# Canis lupus AGRN (Agrin)

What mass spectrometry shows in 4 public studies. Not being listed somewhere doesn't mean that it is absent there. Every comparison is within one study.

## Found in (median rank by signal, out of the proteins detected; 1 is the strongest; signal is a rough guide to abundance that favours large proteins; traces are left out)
* mammary tumor | no. 170 of 2000 (1 study)
* cerebrospinal fluid | no. 280 of 1000 (1 study)

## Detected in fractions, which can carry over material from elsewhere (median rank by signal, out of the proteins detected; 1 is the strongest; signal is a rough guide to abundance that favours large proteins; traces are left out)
* MDCK cells, extracellular vesicles | no. 4 of 780 (1 study)
* cerebrospinal fluid, SEC fraction 4 | no. 76 of 1100 (1 study)
* cerebrospinal fluid, SEC fraction 5 | no. 140 of 1200 (1 study)
* cerebrospinal fluid, extracellular vesicles | no. 160 of 1300 (1 study)
* dog uterine stromal cells, extracellular vesicles | no. 320 of 2200 (1 study)

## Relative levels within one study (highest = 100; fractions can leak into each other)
* fractions of cerebrospinal fluid: SEC fraction 4 100, extracellular vesicles 39, SEC fraction 5 30, whole 11, down to depleted of abundant proteins 5

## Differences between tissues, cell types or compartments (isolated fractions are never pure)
* SEC fraction 3 (EV-enriched) vs intact CSF, in pooled cerebrospinal fluid from dogs: 3.4× higher (n=3)
* SEC fraction 3 vs SEC fraction 4, in pooled cerebrospinal fluid from dogs: 4.3× lower (n=3)